**Caenorhabditis elegans mmcm-1 Probable methylmalonyl-CoA mutase, mitochondrial [Q23381]**

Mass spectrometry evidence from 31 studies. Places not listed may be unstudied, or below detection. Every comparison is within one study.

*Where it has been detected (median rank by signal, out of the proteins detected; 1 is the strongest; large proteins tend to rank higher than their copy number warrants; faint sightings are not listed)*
  young adult: no. 440 of 4900 (3 studies, 220 to 670)
  dauer larva: no. 380 of 3100 (1 study)
  larva: no. 470 of 3300 (1 study)
  whole body (Caenorhabditis elegans with Salmonella enterica): no. 150 of 320 (1 study)
  whole animal: no. 600 of 4700 (4 studies, 350 to 750)
  whole worm: no. 400 of 1400 (1 study)
  whole body: no. 830 of 5100 (9 studies, middle half 270 to 1000)
  L4 larva: no. 730 of 3800 (2 studies, 600 to 860)
  whole organism: no. 850 of 4100 (6 studies, 360 to 900)
  intestine: no. 830 of 2100 (1 study)
  gravid adult: no. 1200 of 3400 (1 study)
  embryo: no. 1000 of 1900 (1 study)
  adult worm: no. 1400 of 2100 (1 study)

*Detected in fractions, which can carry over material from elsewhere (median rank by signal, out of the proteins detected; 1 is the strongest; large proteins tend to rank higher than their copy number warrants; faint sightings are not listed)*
  whole-animal lysate, insoluble fraction: no. 220 of 2700 (1 study)
  whole-animal lysate, soluble fraction: no. 330 of 4000 (1 study)
  whole animal, insoluble fraction: no. 380 of 3900 (1 study)
  L4 larva, mitochondria: no. 1700 of 5900 (1 study)

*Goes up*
  single whole adult Caenorhabditis elegans worms | adult day 5 vs adult day 1 | 1.7x (n=11)

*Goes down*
  single whole adult Caenorhabditis elegans worms | adult day 10 vs adult day 5 | 1.7x (n=10)
  insoluble protein aggregates from Caenorhabditis elegans | day 6 vs day 0, wild type | 2.1x (n=3)
  soluble fraction of lysate from non-synchronized hsp-17 deletion Caenorhabditis elegans heated at 37 °C | added Sip1 vs no added chaperone | 1.7x (n=4)
  whole adult C. elegans worms | day 5 vs day 1 of adulthood, wild type | 1.6x (n=4)
  whole 4-day-old adult Caenorhabditis elegans EG1285 unc-47p::GFP GABAergic reporter worms | 200 µg/mL silica nanoparticles vs water mock control | 1.7x (n=6)

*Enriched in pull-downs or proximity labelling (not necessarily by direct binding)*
  immunoprecipitates from wild-type Caenorhabditis elegans at day 5 of adulthood | anti-Lys48-linked polyubiquitin IP vs anti-FLAG control IP | quantified only in K48 polyUb IP (n=3)

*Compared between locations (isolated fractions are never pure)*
  Caenorhabditis elegans | gonad vs intestine, single-worm tissue | 9.2x lower (n=6)
  Caenorhabditis elegans | gonad vs intestine, tissue pooled from five worms | 7.4x lower (n=4)
  Caenorhabditis elegans | gonad vs intestine | 5.6x lower (n=3)